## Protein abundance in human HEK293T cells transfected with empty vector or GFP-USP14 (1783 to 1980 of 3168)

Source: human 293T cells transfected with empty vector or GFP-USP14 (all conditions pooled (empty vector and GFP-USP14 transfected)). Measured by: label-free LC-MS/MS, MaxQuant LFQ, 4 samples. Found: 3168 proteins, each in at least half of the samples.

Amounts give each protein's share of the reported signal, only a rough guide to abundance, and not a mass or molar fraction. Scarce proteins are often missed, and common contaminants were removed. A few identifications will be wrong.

LANCL1 (Glutathione S-transferase LANCL1): 53 ppm; LIN7C (Protein lin-7 homolog C): 53 ppm; EXOSC5 (Exosome complex component RRP46): 53 ppm; LAS1L (Ribosomal biogenesis protein LAS1L): 53 ppm; DOCK7 (Dedicator of cytokinesis protein 7): 52 ppm; ZC3H15 (Zinc finger CCCH domain-containing protein 15): 52 ppm; MRPS17 (Small ribosomal subunit protein uS17m): 52 ppm; PICALM (Phosphatidylinositol-binding clathrin assembly protein): 52 ppm; NIPSNAP2 (Protein NipSnap homolog 2): 52 ppm; PTRH2 (Peptidyl-tRNA hydrolase 2, mitochondrial): 52 ppm; MGST3 (Glutathione S-transferase 3, mitochondrial): 52 ppm; UQCRB (Cytochrome b-c1 complex subunit 7): 52 ppm; SNX1 (Sorting nexin-1): 52 ppm; THOC1 (THO complex subunit 1): 52 ppm; UBLCP1 (Ubiquitin-like domain-containing CTD phosphatase 1): 51 ppm; ARPC5 (Actin-related protein 2/3 complex subunit 5): 51 ppm; CAPNS1 (Calpain small subunit 1): 51 ppm; SNX27 (Sorting nexin-27): 51 ppm; RAB35 (Ras-related protein Rab-35): 51 ppm; DDX50 (ATP-dependent RNA helicase DDX50): 51 ppm; THOC6 (THO complex subunit 6): 51 ppm; CLPX (ATP-dependent clpX-like chaperone, mitochondrial): 51 ppm; EMC2 (ER membrane protein complex subunit 2): 51 ppm; IPO11 (Importin-11): 51 ppm; NUP188 (Nucleoporin NUP188): 51 ppm; MAPK3 (Mitogen-activated protein kinase 3): 51 ppm.
BUD31 (Protein BUD31 homolog): 51 ppm; SCAMP1 (Secretory carrier-associated membrane protein 1): 51 ppm; SPR (Sepiapterin reductase): 51 ppm; GMDS (GDP-mannose 4,6 dehydratase): 51 ppm; LRBA (Lipopolysaccharide-responsive and beige-like anchor protein): 51 ppm; POLDIP3 (Polymerase delta-interacting protein 3): 51 ppm; AHCTF1 (Protein ELYS): 50 ppm; PTGES2 (Prostaglandin E synthase 2): 50 ppm; GCSH (Glycine cleavage system H protein, mitochondrial): 50 ppm; LZTFL1 (Leucine zipper transcription factor-like protein 1): 50 ppm; GPKOW (G-patch domain and KOW motifs-containing protein): 50 ppm; RBM22 (Pre-mRNA-splicing factor RBM22): 50 ppm; HIBADH (3-hydroxyisobutyrate dehydrogenase, mitochondrial): 50 ppm; AKAP8L (A-kinase anchor protein 8-like): 50 ppm; FXR1 (RNA-binding protein FXR1): 50 ppm; GMPPB (Mannose-1-phosphate guanylyltransferase catalytic subunit beta): 49 ppm; LSS (Lanosterol synthase): 49 ppm; NCAPD3 (Condensin-2 complex subunit D3): 49 ppm; RNASEH2B (Ribonuclease H2 subunit B): 49 ppm; YLPM1 (YLP motif-containing protein 1): 49 ppm; MRPS2 (Small ribosomal subunit protein uS2m): 49 ppm; FAM98A (Protein FAM98A): 49 ppm; CAMK2D (Calcium/calmodulin-dependent protein kinase type II subunit delta): 49 ppm; TRMT1 (tRNA (guanine(26)-N(2))-dimethyltransferase): 49 ppm; AARS2 (Alanine--tRNA ligase, mitochondrial): 49 ppm; UBQLN2 (Ubiquilin-2): 49 ppm.
CD47 (Leukocyte surface antigen CD47): 49 ppm; MRPL28 (Large ribosomal subunit protein bL28m): 49 ppm; XPO7 (Exportin-7): 49 ppm; CASK (Peripheral plasma membrane protein CASK): 49 ppm; TXNL1 (Thioredoxin-like protein 1): 49 ppm; CRK (Adapter molecule crk): 49 ppm; SH3GLB1 (Endophilin-B1): 49 ppm; BAG3 (BAG family molecular chaperone regulator 3): 49 ppm; DDX54 (ATP-dependent RNA helicase DDX54): 49 ppm; CCDC51 (Mitochondrial potassium channel): 49 ppm; GLMN (Glomulin): 49 ppm; IMP3 (U3 small nucleolar ribonucleoprotein protein IMP3): 48 ppm; GNPNAT1 (Glucosamine 6-phosphate N-acetyltransferase): 48 ppm; PTPRF (Receptor-type tyrosine-protein phosphatase F): 48 ppm; FAM120A (Constitutive coactivator of PPAR-gamma-like protein 1): 48 ppm; ARF6 (ADP-ribosylation factor 6): 48 ppm; ADI1 (Acireductone dioxygenase): 48 ppm; MRPL44 (Large ribosomal subunit protein mL44): 48 ppm; MRPL22 (Large ribosomal subunit protein uL22m): 48 ppm; AP3M1 (AP-3 complex subunit mu-1): 48 ppm; IWS1 (Protein IWS1 homolog): 48 ppm; NDUFAF2 (NADH dehydrogenase [ubiquinone] 1 alpha subcomplex assembly factor 2): 48 ppm; RRP1 (Ribosomal RNA processing protein 1 homolog A): 48 ppm; KIF23 (Kinesin-like protein KIF23): 48 ppm; AKR7A2 (Aflatoxin B1 aldehyde reductase member 2): 47 ppm; HGS (Hepatocyte growth factor-regulated tyrosine kinase substrate): 47 ppm.
PRPF38B (Pre-mRNA-splicing factor 38B): 47 ppm; SDHB (Succinate dehydrogenase [ubiquinone] iron-sulfur subunit, mitochondrial): 47 ppm; TNFRSF10B (Tumor necrosis factor receptor superfamily member 10B): 47 ppm; ZRANB2 (Zinc finger Ran-binding domain-containing protein 2): 47 ppm; MRPS25 (Small ribosomal subunit protein mS25): 47 ppm; NLN (Neurolysin, mitochondrial): 47 ppm; ARF5 (ADP-ribosylation factor 5): 47 ppm; CREG1 (Protein CREG1): 47 ppm; PWP1 (Periodic tryptophan protein 1 homolog): 47 ppm; PTGFRN (Prostaglandin F2 receptor negative regulator): 47 ppm; MAPK14 (Mitogen-activated protein kinase 14): 47 ppm; INTS3 (Integrator complex subunit 3): 47 ppm; ACOT9 (Acyl-coenzyme A thioesterase 9, mitochondrial): 46 ppm; PPT1 (Palmitoyl-protein thioesterase 1): 46 ppm; PTP4A2 (Protein tyrosine phosphatase type IVA 2): 46 ppm; CALCOCO2 (Calcium-binding and coiled-coil domain-containing protein 2): 46 ppm; DECR1 (2,4-dienoyl-CoA reductase [(3E)-enoyl-CoA-producing], mitochondrial): 46 ppm; HSPA13 (Heat shock 70 kDa protein 13): 46 ppm; ZCCHC8 (Zinc finger CCHC domain-containing protein 8): 46 ppm; ADNP (Activity-dependent neuroprotector homeobox protein): 46 ppm; IRF2BP2 (Interferon regulatory factor 2-binding protein 2): 46 ppm; DCAF7 (DDB1- and CUL4-associated factor 7): 46 ppm; SURF4 (Surfeit locus protein 4): 46 ppm; HLA-A (HLA class I histocompatibility antigen, A alpha chain): 46 ppm; SPCS1 (Signal peptidase complex subunit 1): 46 ppm; CSNK1A1/CSNK1A1L (Casein kinase I isoform alpha): 46 ppm.
HSD17B11 (Estradiol 17-beta-dehydrogenase 11): 46 ppm; MRPL53 (Large ribosomal subunit protein mL53): 46 ppm; TNPO2 (Transportin-2): 45 ppm; NOSIP (Nitric oxide synthase-interacting protein): 45 ppm; MTA1 (Metastasis-associated protein MTA1): 45 ppm; CDH2 (Cadherin-2): 45 ppm; IFT27 (Intraflagellar transport protein 27 homolog): 45 ppm; ATP5F1EP2/ATP5F1E (ATP synthase subunit epsilon-like protein, mitochondrial): 45 ppm; CAT (Catalase): 45 ppm; SOAT1 (Sterol O-acyltransferase 1): 45 ppm; NUDT19 (Acyl-coenzyme A diphosphatase NUDT19): 45 ppm; TRMT1L (tRNA (guanine(27)-N(2))-dimethyltransferase): 45 ppm; LAMTOR3 (Ragulator complex protein LAMTOR3): 45 ppm; PTK7 (Inactive tyrosine-protein kinase 7): 45 ppm; CYB5R1 (NADH-cytochrome b5 reductase 1): 45 ppm; CZIB (CXXC motif containing zinc binding protein): 45 ppm; OSBPL11 (Oxysterol-binding protein-related protein 11): 45 ppm; SLC25A4 (ADP/ATP translocase 1): 44 ppm; LIMA1 (LIM domain and actin-binding protein 1): 44 ppm; APOE (Apolipoprotein E): 44 ppm; NCDN (Neurochondrin): 44 ppm; UFD1 (Ubiquitin recognition factor in ER-associated degradation protein 1): 44 ppm; TPP2 (Tripeptidyl-peptidase 2): 44 ppm; CRTAP (Cartilage-associated protein): 44 ppm; OSGEP (tRNA N6-adenosine threonylcarbamoyltransferase): 44 ppm; PPM1F (Protein phosphatase 1F): 44 ppm.
ACO1 (Cytoplasmic aconitate hydratase): 44 ppm; MRPL45 (Large ribosomal subunit protein mL45): 44 ppm; SLC38A1 (Sodium-coupled neutral amino acid symporter 1): 44 ppm; MOB1A/MOB1B (MOB kinase activator 1A): 44 ppm; NCR3LG1 (Natural cytotoxicity triggering receptor 3 ligand 1): 44 ppm; ATP6V0A1 (V-type proton ATPase 116 kDa subunit a 1): 44 ppm; TOR1AIP2 (Torsin-1A-interacting protein 2): 44 ppm; BCAT2 (Branched-chain-amino-acid aminotransferase, mitochondrial): 44 ppm; TPX2 (Targeting protein for Xklp2): 44 ppm; POGZ (Pogo transposable element with ZNF domain): 44 ppm; DHCR7 (7-dehydrocholesterol reductase): 44 ppm; MSI2 (RNA-binding protein Musashi homolog 2): 44 ppm; DPP3 (Dipeptidyl peptidase 3): 44 ppm; LSM6 (U6 snRNA-associated Sm-like protein LSm6): 44 ppm; PPP2R5D (Serine/threonine-protein phosphatase 2A 56 kDa regulatory subunit delta isoform): 44 ppm; MIA3 (Transport and Golgi organization protein 1 homolog): 44 ppm; DEGS1 (Sphingolipid delta(4)-desaturase DES1): 44 ppm; NPTN (Neuroplastin): 43 ppm; MAP2K1 (Dual specificity mitogen-activated protein kinase kinase 1): 43 ppm; NDUFA12 (NADH dehydrogenase [ubiquinone] 1 alpha subcomplex subunit 12): 43 ppm; POLR1A (DNA-directed RNA polymerase I subunit RPA1): 43 ppm; ECHDC1 (Ethylmalonyl-CoA decarboxylase): 43 ppm; PPP4C (Serine/threonine-protein phosphatase 4 catalytic subunit): 43 ppm; PPP1R14B (Protein phosphatase 1 regulatory subunit 14B): 43 ppm; MRPL17 (Large ribosomal subunit protein bL17m): 43 ppm; RPAP3 (RNA polymerase II-associated protein 3): 43 ppm.
ANKFY1 (Rabankyrin-5): 43 ppm; ASPH (Aspartyl/asparaginyl beta-hydroxylase): 43 ppm; FLOT2 (Flotillin-2): 43 ppm; SWAP70 (Switch-associated protein 70): 43 ppm; NUP35 (Nucleoporin NUP35): 43 ppm; SCARB1 (Scavenger receptor class B member 1): 43 ppm; CLTB (Clathrin light chain B): 43 ppm; STX4 (Syntaxin-4): 43 ppm; UQCRQ (Cytochrome b-c1 complex subunit 8): 42 ppm; TRIM33 (E3 ubiquitin-protein ligase TRIM33): 42 ppm; CCDC86 (Coiled-coil domain-containing protein 86): 42 ppm; CLTA (Clathrin light chain A): 42 ppm; SPART (Spartin): 42 ppm; POLR2D (DNA-directed RNA polymerase II subunit RPB4): 42 ppm; YTHDF3 (YTH domain-containing family protein 3): 42 ppm; PPIL4 (Peptidyl-prolyl cis-trans isomerase-like 4): 42 ppm; STAM (Signal transducing adapter molecule 1): 42 ppm; ZW10 (Centromere/kinetochore protein zw10 homolog): 42 ppm; PSMG1 (Proteasome assembly chaperone 1): 42 ppm; LCP1 (Plastin-2): 42 ppm; ZC3H14 (Zinc finger CCCH domain-containing protein 14): 42 ppm; UBE2G2 (Ubiquitin-conjugating enzyme E2 G2): 42 ppm; TST (Thiosulfate sulfurtransferase): 42 ppm; UCK2 (Uridine-cytidine kinase 2): 42 ppm; KPNA6/KPNA5 (Importin subunit alpha-7): 42 ppm; UTP3 (Something about silencing protein 10): 42 ppm.
DDRGK1 (DDRGK domain-containing protein 1): 42 ppm; MRPS5 (Small ribosomal subunit protein uS5m): 42 ppm; EPB41 (Protein 4.1): 42 ppm; DCPS (m7GpppX diphosphatase): 42 ppm; SLC6A15 (Sodium-dependent neutral amino acid transporter B(0)AT2): 42 ppm; HEXIM1 (Protein HEXIM1): 42 ppm; DENR (Density-regulated protein): 42 ppm; SHMT1 (Serine hydroxymethyltransferase, cytosolic): 42 ppm; PBRM1 (Protein polybromo-1): 41 ppm; MRPL49 (Large ribosomal subunit protein mL49): 41 ppm; CD276 (CD276 antigen): 41 ppm; TOM1 (Target of Myb1 membrane trafficking protein): 41 ppm; MRPL15 (Large ribosomal subunit protein uL15m): 41 ppm; ACADSB (Short/branched chain specific acyl-CoA dehydrogenase, mitochondrial): 41 ppm; FAHD1 (Oxaloacetate tautomerase FAHD1, mitochondrial): 41 ppm; STXBP2 (Syntaxin-binding protein 2): 41 ppm.